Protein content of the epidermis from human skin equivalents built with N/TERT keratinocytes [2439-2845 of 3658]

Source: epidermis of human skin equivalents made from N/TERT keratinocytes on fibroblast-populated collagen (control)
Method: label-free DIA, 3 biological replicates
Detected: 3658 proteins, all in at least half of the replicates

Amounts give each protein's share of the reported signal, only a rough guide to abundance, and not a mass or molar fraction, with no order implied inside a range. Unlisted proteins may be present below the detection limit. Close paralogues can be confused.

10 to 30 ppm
AAK1 – AP2-associated protein kinase 1 [Q2M2I8]
ACOT8 – Acyl-coenzyme A thioesterase 8 [O14734]
ACOT9 – Acyl-coenzyme A thioesterase 9, mitochondrial [Q9Y305]
ACP1 – Low molecular weight phosphotyrosine protein phosphatase [P24666]
ADISSP – Adipose-secreted signaling protein [Q9GZN8]
AFAP1L2 – Actin filament-associated protein 1-like 2 [Q8N4X5]
AGRN – Agrin [O00468]
ALDH5A1 – Succinate-semialdehyde dehydrogenase, mitochondrial [P51649]
ALDH6A1 – Methylmalonate-semialdehyde/malonate-semialdehyde dehydrogenase [acylating], mitochondrial [Q02252]
ALOXE3 – Hydroperoxide isomerase ALOXE3 [Q9BYJ1]
ANKRD17/ANKHD1 – Ankyrin repeat domain-containing protein 17 [O75179]
ANKRD22 – Ankyrin repeat domain-containing protein 22 [Q5VYY1]
AP3B2/AP3B1 – AP-3 complex subunit beta-2 [Q13367]
APOE – Apolipoprotein E [P02649]
ARHGAP32 – Rho GTPase-activating protein 32 [A7KAX9]
ARHGEF10L – Rho guanine nucleotide exchange factor 10-like protein [Q9HCE6]
ARHGEF5 – Rho guanine nucleotide exchange factor 5 [Q12774]
ARMT1 – Damage-control phosphatase ARMT1 [Q9H993]
BOLA1 – BolA-like protein 1 [Q9Y3E2]
CARM1 – Histone-arginine methyltransferase CARM1 [Q86X55]
CASK – Peripheral plasma membrane protein CASK [O14936]
CASP8 – Caspase-8 [Q14790]
CBR4 – 3-oxoacyl-[acyl-carrier-protein] reductase [Q8N4T8]
CDH3 – Cadherin-3 [P22223]
CLASP1 – CLIP-associating protein 1 [Q7Z460]
CNOT2 – CCR4-NOT transcription complex subunit 2 [Q9NZN8]
COG3 – Conserved oligomeric Golgi complex subunit 3 [Q96JB2]
COMMD4 – COMM domain-containing protein 4 [Q9H0A8]
CRYL1 – Lambda-crystallin homolog [Q9Y2S2]
CUL4B – Cullin-4B [Q13620]
DCTPP1 – dCTP pyrophosphatase 1 [Q9H773]
DDX60 – Probable ATP-dependent RNA helicase DDX60 [Q8IY21]
DNMBP – Dynamin-binding protein [Q6XZF7]
DUSP3 – Dual specificity protein phosphatase 3 [P51452]
ECI2 – Enoyl-CoA delta isomerase 2 [O75521]
EEFSEC – Selenocysteine-specific elongation factor [P57772]
EOGT – EGF domain-specific O-linked N-acetylglucosamine transferase [Q5NDL2]
EPN1 – Epsin-1 [Q9Y6I3]
EPN2 – Epsin-2 [O95208]
EXOC8 – Exocyst complex component 8 [Q8IYI6]
EXOSC10 – Exosome complex component 10 [Q01780]
FAM3C – Protein FAM3C [Q92520]
FAM91A1 – Protein FAM91A1 [Q658Y4]
FECH – Ferrochelatase, mitochondrial [P22830]
FLOT2 – Flotillin-2 [Q14254]
GATAD2A – Transcriptional repressor p66-alpha [Q86YP4]
GBE1 – 1,4-alpha-glucan-branching enzyme [Q04446]
GGA1 – ADP-ribosylation factor-binding protein GGA1 [Q9UJY5]
GLYR1 – Cytokine-like nuclear factor N-PAC [Q49A26]
GMPPA – Mannose-1-phosphate guanylyltransferase regulatory subunit alpha [Q96IJ6]
GNPNAT1 – Glucosamine 6-phosphate N-acetyltransferase [Q96EK6]
GTF2A1 – Transcription initiation factor IIA subunit 1 [P52655]
H6PD – GDH/6PGL endoplasmic bifunctional protein [O95479]
HDGFL2 – Hepatoma-derived growth factor-related protein 2 [Q7Z4V5]
HDHD5 – Haloacid dehalogenase-like hydrolase domain-containing 5 [Q9BXW7]
HECTD1 – E3 ubiquitin-protein ligase HECTD1 [Q9ULT8]
HEXIM1 – Protein HEXIM1 [O94992]
HGH1 – Protein HGH1 homolog [Q9BTY7]
HK2 – Hexokinase-2 [P52789]
HMOX1 – Heme oxygenase 1 [P09601]
IFIT5 – Interferon-induced protein with tetratricopeptide repeats 5 [Q13325]
IK – Protein Red [Q13123]
IMP3 – U3 small nucleolar ribonucleoprotein protein IMP3 [Q9NV31]
INPP1 – Inositol polyphosphate 1-phosphatase [P49441]
ISOC1 – Isochorismatase domain-containing protein 1 [Q96CN7]
ITPKC – Inositol-trisphosphate 3-kinase C [Q96DU7]
KIAA0513 – Uncharacterized protein KIAA0513 [O60268]
KIF2A – Kinesin-like protein KIF2A [O00139]
KIFBP – KIF-binding protein [Q96EK5]
KLK8 – Kallikrein-8 [O60259]
LARP4B – La-related protein 4B [Q92615]
ME2 – NAD-dependent malic enzyme, mitochondrial [P23368]
MEPCE – 7SK snRNA methylphosphate capping enzyme [Q7L2J0]
MIOS – GATOR2 complex protein MIOS [Q9NXC5]
MMS19 – MMS19 nucleotide excision repair protein homolog [Q96T76]
MRPL11 – Large ribosomal subunit protein uL11m [Q9Y3B7]
MRPL18 – Large ribosomal subunit protein uL18m [Q9H0U6]
MRPL23 – Large ribosomal subunit protein uL23m [Q16540]
MRPL43 – Large ribosomal subunit protein mL43 [Q8N983]
MRPL44 – Large ribosomal subunit protein mL44 [Q9H9J2]
MRPS25 – Small ribosomal subunit protein mS25 [P82663]
MRPS35 – Small ribosomal subunit protein mS35 [P82673]
MTX1 – Metaxin-1 [Q13505]
NBEAL2 – Neurobeachin-like protein 2 [Q6ZNJ1]
NCOA5 – Nuclear receptor coactivator 5 [Q9HCD5]
NDUFA12 – NADH dehydrogenase [ubiquinone] 1 alpha subcomplex subunit 12 [Q9UI09]
NEDD4 – E3 ubiquitin-protein ligase NEDD4 [P46934]
NMD3 – 60S ribosomal export protein NMD3 [Q96D46]
NMI – N-myc-interactor [Q13287]
NMRK1 – Nicotinamide riboside kinase 1 [Q9NWW6]
NUDT19 – Acyl-coenzyme A diphosphatase NUDT19 [A8MXV4]
NUDT2 – Bis(5'-nucleosyl)-tetraphosphatase [asymmetrical] [P50583]
NUP107 – Nuclear pore complex protein Nup107 [P57740]
NUP160 – Nuclear pore complex protein Nup160 [Q12769]
NUP37 – Nucleoporin Nup37 [Q8NFH4]
NUP43 – Nucleoporin Nup43 [Q8NFH3]
OCRL – Inositol polyphosphate 5-phosphatase OCRL [Q01968]
OGN – Mimecan [P20774]
PARP14 – Protein mono-ADP-ribosyltransferase PARP14 [Q460N5]
PAWR – PRKC apoptosis WT1 regulator protein [Q96IZ0]
PDCL3 – Phosducin-like protein 3 [Q9H2J4]
PELP1 – Proline-, glutamic acid- and leucine-rich protein 1 [Q8IZL8]
PGP – Glycerol-3-phosphate phosphatase [A6NDG6]
PKN2 – Serine/threonine-protein kinase N2 [Q16513]
PLA2G4E – Cytosolic phospholipase A2 epsilon [Q3MJ16]
PLA2G4F – Cytosolic phospholipase A2 zeta [Q68DD2]
PLXNB2 – Plexin-B2 [O15031]
POGLUT1 – Protein O-glucosyltransferase 1 [Q8NBL1]
PPFIBP2 – Liprin-beta-2 [Q8ND30]
PPIE – Peptidyl-prolyl cis-trans isomerase E [Q9UNP9]
PPP2R5E – Serine/threonine-protein phosphatase 2A 56 kDa regulatory subunit epsilon isoform [Q16537]
PPP6C – Serine/threonine-protein phosphatase 6 catalytic subunit [O00743]
PRNP – Major prion protein [P04156]
PSMD9 – 26S proteasome non-ATPase regulatory subunit 9 [O00233]
PTCD3 – Small ribosomal subunit protein mS39 [Q96EY7]
PTGS1 – Prostaglandin G/H synthase 1 [P23219]
PTK2 – Focal adhesion kinase 1 [Q05397]
PUM3 – Pumilio homolog 3 [Q15397]
PYCR3 – Pyrroline-5-carboxylate reductase 3 [Q53H96]
Q6ZSR9 – Uncharacterized protein FLJ45252
RAB27B – Ras-related protein Rab-27B [O00194]
RAB35 – Ras-related protein Rab-35 [Q15286]
RAD21 – Double-strand-break repair protein rad21 homolog [O60216]
RAI14 – Ankycorbin [Q9P0K7]
RBM10 – RNA-binding protein 10 [P98175]
RBP1 – Retinol-binding protein 1 [P09455]
RIDA – 2-iminobutanoate/2-iminopropanoate deaminase [P52758]
RP2 – Protein XRP2 [O75695]
RRP12 – RRP12-like protein [Q5JTH9]
SDC1 – Syndecan-1 [P18827]
SDF2 – Stromal cell-derived factor 2 [Q99470]
SEC14L2 – SEC14-like protein 2 [O76054]
SEC16A – Protein transport protein Sec16A [O15027]
SEC63 – Translocation protein SEC63 homolog [Q9UGP8]
SFXN1 – Sideroflexin-1 [Q9H9B4]
SIAE – Sialate O-acetylesterase [Q9HAT2]
SLAIN2 – SLAIN motif-containing protein 2 [Q9P270]
SMARCA5 – SWI/SNF-related matrix-associated actin-dependent regulator of chromatin subfamily A member 5 [O60264]
SMC1A – Structural maintenance of chromosomes protein 1A [Q14683]
SREK1 – Splicing regulatory glutamine/lysine-rich protein 1 [Q8WXA9]
SRPX2 – Sushi repeat-containing protein SRPX2 [O60687]
SSU72 – RNA polymerase II subunit A C-terminal domain phosphatase SSU72 [Q9NP77]
STAT2 – Signal transducer and activator of transcription 2 [P52630]
STON2 – Stonin-2 [Q8WXE9]
SULT1E1 – Sulfotransferase 1E1 [P49888]
TAB1 – TGF-beta-activated kinase 1 and MAP3K7-binding protein 1 [Q15750]
TBC1D2 – TBC1 domain family member 2A [Q9BYX2]
TCN1 – Transcobalamin-1 [P20061]
TGM1 – Protein-glutamine gamma-glutamyltransferase K [P22735]
THOC6 – THO complex subunit 6 [Q86W42]
THUMPD1 – THUMP domain-containing protein 1 [Q9NXG2]
TIMM10 – Mitochondrial import inner membrane translocase subunit Tim10 [P62072]
TM9SF2 – Transmembrane 9 superfamily member 2 [Q99805]
TMT1A – Thiol S-methyltransferase TMT1A [Q9H8H3]
TNFAIP8L3 – Tumor necrosis factor alpha-induced protein 8-like protein 3 [Q5GJ75]
TRIP10 – Cdc42-interacting protein 4 [Q15642]
TRIP4 – Activating signal cointegrator 1 [Q15650]
TXNRD1 – Thioredoxin reductase 1, cytoplasmic [Q16881]
UBR4 – E3 ubiquitin-protein ligase UBR4 [Q5T4S7]
UEVLD – Ubiquitin-conjugating enzyme E2 variant 3 [Q8IX04]
UPF2 – Regulator of nonsense transcripts 2 [Q9HAU5]
VPS18 – Vacuolar protein sorting-associated protein 18 homolog [Q9P253]
VPS53 – Vacuolar protein sorting-associated protein 53 homolog [Q5VIR6]
WASHC2C/WASHC2A – WASH complex subunit 2C [Q9Y4E1]
WASHC5 – WASH complex subunit 5 [Q12768]
WDR11 – WD repeat-containing protein 11 [Q9BZH6]
WDR37 – WD repeat-containing protein 37 [Q9Y2I8]
XRCC1 – DNA repair protein XRCC1 [P18887]
YARS2 – Tyrosine--tRNA ligase, mitochondrial [Q9Y2Z4]
YLPM1 – YLP motif-containing protein 1 [P49750]
ZDHHC5 – Palmitoyltransferase ZDHHC5 [Q9C0B5]

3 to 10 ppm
ABRAXAS2 – BRISC complex subunit Abraxas 2 [Q15018]
ACOX3 – Peroxisomal acyl-coenzyme A oxidase 3 [O15254]
ADGRL2 – Adhesion G protein-coupled receptor L2 [O95490]
ADO – 2-aminoethanethiol dioxygenase [Q96SZ5]
AFG3L2 – Mitochondrial inner membrane m-AAA protease component AFG3L2 [Q9Y4W6]
AKTIP – AKT-interacting protein [Q9H8T0]
ALDH1A1 – Aldehyde dehydrogenase 1A1 [P00352]
ALDH1B1 – Aldehyde dehydrogenase X, mitochondrial [P30837]
ALG2 – Alpha-1,3/1,6-mannosyltransferase ALG2 [Q9H553]
ANKZF1 – tRNA endonuclease ANKZF1 [Q9H8Y5]
AP1M2 – AP-1 complex subunit mu-2 [Q9Y6Q5]
APOBEC3C – DNA dC->dU-editing enzyme APOBEC-3C [Q9NRW3]
APOOL – MICOS complex subunit MIC27 [Q6UXV4]
APP – Amyloid-beta precursor protein [P05067]
ARFGEF1 – Brefeldin A-inhibited guanine nucleotide-exchange protein 1 [Q9Y6D6]
ARIH1 – E3 ubiquitin-protein ligase ARIH1 [Q9Y4X5]
ARL2BP – ADP-ribosylation factor-like protein 2-binding protein [Q9Y2Y0]
ARMH3 – Armadillo-like helical domain-containing protein 3 [Q5T2E6]
ARRB1 – Beta-arrestin-1 [P49407]
ATAD1 – Outer mitochondrial transmembrane helix translocase [Q8NBU5]
ATAD3C/ATAD3A/ATAD3B – ATPase family AAA domain-containing protein 3C [Q5T2N8]
BCAS2 – Pre-mRNA-splicing factor SPF27 [O75934]
BCL2L13 – Bcl-2-like protein 13 [Q9BXK5]
BRCC3 – Lys-63-specific deubiquitinase BRCC36 [P46736]
CAMSAP3 – Calmodulin-regulated spectrin-associated protein 3 [Q9P1Y5]
CASP7 – Caspase-7 [P55210]
CASZ1 – Zinc finger protein castor homolog 1 [Q86V15]
CAVIN2 – Caveolae-associated protein 2 [O95810]
CCDC86 – Coiled-coil domain-containing protein 86 [Q9H6F5]
CCNK – Cyclin-K [O75909]
CD2BP2 – CD2 antigen cytoplasmic tail-binding protein 2 [O95400]
CDC23 – Cell division cycle protein 23 homolog [Q9UJX2]
CDH13 – Cadherin-13 [P55290]
CDK6 – Cyclin-dependent kinase 6 [Q00534]
CDKN2AIP – CDKN2A-interacting protein [Q9NXV6]
CEBPZ – CCAAT/enhancer-binding protein zeta [Q03701]
CLTA – Clathrin light chain A [P09496]
COG2 – Conserved oligomeric Golgi complex subunit 2 [Q14746]
COL5A3 – Collagen alpha-3(V) chain [P25940]
CPM – Carboxypeptidase M [P14384]
CPS1 – Carbamoyl-phosphate synthase [ammonia], mitochondrial [P31327]
CPSF1 – Cleavage and polyadenylation specificity factor subunit 1 [Q10570]
CRNKL1 – Crooked neck-like protein 1 [Q9BZJ0]
CTTNBP2NL – CTTNBP2 N-terminal-like protein [Q9P2B4]
DAP – Death-associated protein 1 [P51397]
DARS2 – Aspartate--tRNA ligase, mitochondrial [Q6PI48]
DCUN1D1 – DCN1-like protein 1 [Q96GG9]
DHRS4L2/DHRS4 – Dehydrogenase/reductase SDR family member 4-like 2 [Q6PKH6]
DIS3 – Exosome complex exonuclease RRP44 [Q9Y2L1]
DLGAP4 – Disks large-associated protein 4 [Q9Y2H0]
DNAJC2 – DnaJ homolog subfamily C member 2 [Q99543]
DNTTIP2 – Deoxynucleotidyltransferase terminal-interacting protein 2 [Q5QJE6]
DPCD – Protein DPCD [Q9BVM2]
DPP9 – Dipeptidyl peptidase 9 [Q86TI2]
EIF4G3 – Eukaryotic translation initiation factor 4 gamma 3 [O43432]
EML3 – Echinoderm microtubule-associated protein-like 3 [Q32P44]
ETFDH – Electron transfer flavoprotein-ubiquinone oxidoreductase, mitochondrial [Q16134]
EXOSC6 – Exosome complex component MTR3 [Q5RKV6]
EXOSC8 – Exosome complex component RRP43 [Q96B26]
FAM114A2 – Protein FAM114A2 [Q9NRY5]
FAM136A – Protein FAM136A [Q96C01]
FAP – Prolyl endopeptidase FAP [Q12884]
FAT2 – Protocadherin Fat 2 [Q9NYQ8]
FHIP1A – FHF complex subunit HOOK-interacting protein 1A [Q05DH4]
FMNL3/FMNL2 – Formin-like protein 3 [Q8IVF7]
FUCA1 – Tissue alpha-L-fucosidase [P04066]
GATD3 – Glutamine amidotransferase-like class 1 domain-containing protein 3, mitochondrial [P0DPI2]
GIGYF2 – GRB10-interacting GYF protein 2 [Q6Y7W6]
GIT1 – ARF GTPase-activating protein GIT1 [Q9Y2X7]
GLG1 – Golgi apparatus protein 1 [Q92896]
GOLGB1 – Golgin subfamily B member 1 [Q14789]
GRIPAP1 – GRIP1-associated protein 1 [Q4V328]
GRN – Progranulin [P28799]
GRSF1 – G-rich sequence factor 1 [Q12849]
GSTT1 – Glutathione S-transferase theta-1 [P30711]
GTF2B – Transcription initiation factor IIB [Q00403]
GTF2F1 – General transcription factor IIF subunit 1 [P35269]
HDAC1 – Histone deacetylase 1 [Q13547]
HDDC2 – 5'-deoxynucleotidase HDDC2 [Q7Z4H3]
HGS – Hepatocyte growth factor-regulated tyrosine kinase substrate [O14964]
HOOK3 – Protein Hook homolog 3 [Q86VS8]
HSPBP1 – Hsp70-binding protein 1 [Q9NZL4]
HTATSF1 – 17S U2 SnRNP complex component HTATSF1 [O43719]
IFFO2 – Intermediate filament family orphan 2 [Q5TF58]
IL37 – Interleukin-37 [Q9NZH6]
ITGA2 – Integrin alpha-2 [P17301]
ITPR2 – Inositol 1,4,5-trisphosphate-gated calcium channel ITPR2 [Q14571]
KCTD12 – BTB/POZ domain-containing protein KCTD12 [Q96CX2]
KDM1A – Lysine-specific histone demethylase 1A [O60341]
KEAP1 – Kelch-like ECH-associated protein 1 [Q14145]
KLF4 – Krueppel-like factor 4 [O43474]
L2HGDH – L-2-hydroxyglutarate dehydrogenase, mitochondrial [Q9H9P8]
LAMA2 – Laminin subunit alpha-2 [P24043]
LARP4 – La-related protein 4 [Q71RC2]
LCE6A – Late cornified envelope protein 6A [A0A183]
LHPP – Phospholysine phosphohistidine inorganic pyrophosphate phosphatase [Q9H008]
LRRC1 – Leucine-rich repeat-containing protein 1 [Q9BTT6]
MAN2C1 – Alpha-mannosidase 2C1 [Q9NTJ4]
MCMBP – Mini-chromosome maintenance complex-binding protein [Q9BTE3]
MECP2 – Methyl-CpG-binding protein 2 [P51608]
MLF2 – Myeloid leukemia factor 2 [Q15773]
MON2 – Protein MON2 homolog [Q7Z3U7]
MOV10 – Helicase MOV-10 [Q9HCE1]
MPZL2 – Myelin protein zero-like protein 2 [O60487]
MRPL13 – Large ribosomal subunit protein uL13m [Q9BYD1]
MRPL15 – Large ribosomal subunit protein uL15m [Q9P015]
MRPL28 – Large ribosomal subunit protein bL28m [Q13084]
MRPL38 – Large ribosomal subunit protein mL38 [Q96DV4]
MRPL55 – Large ribosomal subunit protein mL55 [Q7Z7F7]
MRPS14 – Small ribosomal subunit protein uS14m [O60783]
MRPS15 – Small ribosomal subunit protein uS15m [P82914]
MRPS21 – Small ribosomal subunit protein bS21m [P82921]
MRPS27 – Small ribosomal subunit protein mS27 [Q92552]
MRRF – Ribosome-recycling factor, mitochondrial [Q96E11]
MTOR – Serine/threonine-protein kinase mTOR [P42345]
N4BP1 – NEDD4-binding protein 1 [O75113]
NAA10 – N-alpha-acetyltransferase 10 [P41227]
NAA25 – N-alpha-acetyltransferase 25, NatB auxiliary subunit [Q14CX7]
NADK2 – NAD kinase 2, mitochondrial [Q4G0N4]
NAXD – ATP-dependent (S)-NAD(P)H-hydrate dehydratase [Q8IW45]
NDUFS6 – NADH dehydrogenase [ubiquinone] iron-sulfur protein 6, mitochondrial [O75380]
NDUFV3 – NADH dehydrogenase [ubiquinone] flavoprotein 3, mitochondrial [P56181]
NECTIN4 – Nectin-4 [Q96NY8]
NEMF – Ribosome quality control complex subunit NEMF [O60524]
NHSL1 – NHS-like protein 1 [Q5SYE7]
NIFK – MKI67 FHA domain-interacting nucleolar phosphoprotein [Q9BYG3]
NLRP10 – NACHT, LRR and PYD domains-containing protein 10 [Q86W26]
NLRX1 – NLR family member X1 [Q86UT6]
NOP16 – Nucleolar protein 16 [Q9Y3C1]
NPTN – Neuroplastin [Q9Y639]
NQO2 – Ribosyldihydronicotinamide dehydrogenase [quinone] [P16083]
NRBP1 – Nuclear receptor-binding protein [Q9UHY1]
NUDCD1 – NudC domain-containing protein 1 [Q96RS6]
OGFR – Opioid growth factor receptor [Q9NZT2]
OPA1 – Dynamin-like GTPase OPA1, mitochondrial [O60313]
OSBPL11 – Oxysterol-binding protein-related protein 11 [Q9BXB4]
P4HA2 – Prolyl 4-hydroxylase subunit alpha-2 [O15460]
PAK1/PAK3 – Serine/threonine-protein kinase PAK 1 [Q13153]
PARD3 – Partitioning defective 3 homolog [Q8TEW0]
PDHX – Pyruvate dehydrogenase protein X component, mitochondrial [O00330]
PDP1 – [Pyruvate dehydrogenase [acetyl-transferring]]-phosphatase 1, mitochondrial [Q9P0J1]
PELO – Protein pelota homolog [Q9BRX2]
PES1 – Pescadillo homolog [O00541]
PI4K2A – Phosphatidylinositol 4-kinase type 2-alpha [Q9BTU6]
PITRM1 – Presequence protease, mitochondrial [Q5JRX3]
PLTP – Phospholipid transfer protein [P55058]
PMPCB – Mitochondrial-processing peptidase subunit beta [O75439]
POLDIP2 – Polymerase delta-interacting protein 2 [Q9Y2S7]
POLR2H – DNA-directed RNA polymerases I, II, and III subunit RPABC3 [P52434]
PPM1A – Protein phosphatase 1A [P35813]
PPOX – Protoporphyrinogen oxidase [P50336]
PPP1R10 – Serine/threonine-protein phosphatase 1 regulatory subunit 10 [Q96QC0]
PPP1R9B – Neurabin-2 [Q96SB3]
PPP2R5A – Serine/threonine-protein phosphatase 2A 56 kDa regulatory subunit alpha isoform [Q15172]
PPP4R3A – Serine/threonine-protein phosphatase 4 regulatory subunit 3A [Q6IN85]
PRKAG1 – 5'-AMP-activated protein kinase subunit gamma-1 [P54619]
PRKAR1A – cAMP-dependent protein kinase type I-alpha regulatory subunit [P10644]
PRKD2 – Serine/threonine-protein kinase D2 [Q9BZL6]
PROM2 – Prominin-2 [Q8N271]
PRP4K – Serine/threonine-protein kinase PRP4 homolog [Q13523]
PUDP – Pseudouridine-5'-phosphatase [Q08623]
PXN – Paxillin [P49023]
QRICH1 – Transcriptional regulator QRICH1 [Q2TAL8]
RAB5A – Ras-related protein Rab-5A [P20339]
RAB9A – Ras-related protein Rab-9A [P51151]
RABGAP1 – Rab GTPase-activating protein 1 [Q9Y3P9]
RABGEF1 – Rab5 GDP/GTP exchange factor [Q9UJ41]
RALGAPB – Ral GTPase-activating protein subunit beta [Q86X10]
RANBP2 – E3 SUMO-protein ligase RanBP2 [P49792]
RER1 – Protein RER1 [O15258]
RNF39 – RING finger protein 39 [Q9H2S5]
RPAP3 – RNA polymerase II-associated protein 3 [Q9H6T3]
RPF2 – Ribosome production factor 2 homolog [Q9H7B2]
RPP30 – Ribonuclease P protein subunit p30 [P78346]
RPRD1A – Regulation of nuclear pre-mRNA domain-containing protein 1A [Q96P16]
RTF1 – RNA polymerase-associated protein RTF1 homolog [Q92541]
RUFY3 – Protein RUFY3 [Q7L099]
SCPEP1 – Retinoid-inducible serine carboxypeptidase [Q9HB40]
SDC4 – Syndecan-4 [P31431]
SDCBP – Syntenin-1 [O00560]
SEC24A – Protein transport protein Sec24A [O95486]
SELENOO – Protein adenylyltransferase SelO, mitochondrial [Q9BVL4]
SETD3 – Actin-histidine N-methyltransferase [Q86TU7]
SLC27A4 – Long-chain fatty acid transport protein 4 [Q6P1M0]
SLC30A1 – Proton-coupled zinc antiporter SLC30A1 [Q9Y6M5]
SLC7A5 – Large neutral amino acids transporter small subunit 1 [Q01650]
SMNDC1 – Survival of motor neuron-related-splicing factor 30 [O75940]
SNX17 – Sorting nexin-17 [Q15036]
SNX27 – Sorting nexin-27 [Q96L92]
SON – Protein SON [P18583]
SORBS3 – Vinexin [O60504]
SPAG9 – C-Jun-amino-terminal kinase-interacting protein 4 [O60271]
SPEN – Msx2-interacting protein [Q96T58]
SRRM1 – Serine/arginine repetitive matrix protein 1 [Q8IYB3]
SSNA1 – Microtubule nucleation factor SSNA1 [O43805]
STK3/STK4 – Serine/threonine-protein kinase 3 [Q13188]
STX6 – Syntaxin-6 [O43752]
SYAP1 – Synapse-associated protein 1 [Q96A49]
SYMPK – Symplekin [Q92797]
TBC1D10A – TBC1 domain family member 10A [Q9BXI6]
TBC1D17 – TBC1 domain family member 17 [Q9HA65]
TBC1D4 – TBC1 domain family member 4 [O60343]
TBC1D9B – TBC1 domain family member 9B [Q66K14]
TBCE – Tubulin-specific chaperone E [Q15813]
TBL3 – Transducin beta-like protein 3 [Q12788]
TGOLN2 – Trans-Golgi network integral membrane protein 2 [O43493]
THOC2 – THO complex subunit 2 [Q8NI27]
TLE1/TLE4/TLE2/… – Transducin-like enhancer protein 1 [Q04724]
TM9SF4 – Transmembrane 9 superfamily member 4 [Q92544]
TMBIM1 – Protein lifeguard 3 [Q969X1]
TMED3 – Transmembrane emp24 domain-containing protein 3 [Q9Y3Q3]
TMEM14C – Transmembrane protein 14C [Q9P0S9]
TMX3 – Protein disulfide-isomerase TMX3 [Q96JJ7]
TNPO3 – Transportin-3 [Q9Y5L0]
TRAPPC5 – Trafficking protein particle complex subunit 5 [Q8IUR0]
TRIM56 – E3 ubiquitin-protein ligase TRIM56 [Q9BRZ2]
TRMT6 – tRNA (adenine(58)-N(1))-methyltransferase non-catalytic subunit TRM6 [Q9UJA5]
UBAP1 – Ubiquitin-associated protein 1 [Q9NZ09]
USP24 – Ubiquitin carboxyl-terminal hydrolase 24 [Q9UPU5]
UTP14A – U3 small nucleolar RNA-associated protein 14 homolog A [Q9BVJ6]
UTP15 – U3 small nucleolar RNA-associated protein 15 homolog [Q8TED0]
VPS11 – Vacuolar protein sorting-associated protein 11 homolog [Q9H270]
VPS13C – Intermembrane lipid transfer protein VPS13C [Q709C8]
VPS37A – Vacuolar protein sorting-associated protein 37A [Q8NEZ2]
VPS39 – Vam6/Vps39-like protein [Q96JC1]
WDFY1 – WD repeat and FYVE domain-containing protein 1 [Q8IWB7]
WDR26 – WD repeat-containing protein 26 [Q9H7D7]
WDR3 – WD repeat-containing protein 3 [Q9UNX4]
WDR36 – WD repeat-containing protein 36 [Q8NI36]
WDR44 – WD repeat-containing protein 44 [Q5JSH3]
XPO5 – Exportin-5 [Q9HAV4]
YOD1 – Ubiquitin thioesterase OTU1 [Q5VVQ6]
YRDC – Threonylcarbamoyl-AMP synthase [Q86U90]
YTHDF1 – YTH domain-containing family protein 1 [Q9BYJ9]
ZBTB7A – Zinc finger and BTB domain-containing protein 7A [O95365]
ZW10 – Centromere/kinetochore protein zw10 homolog [O43264]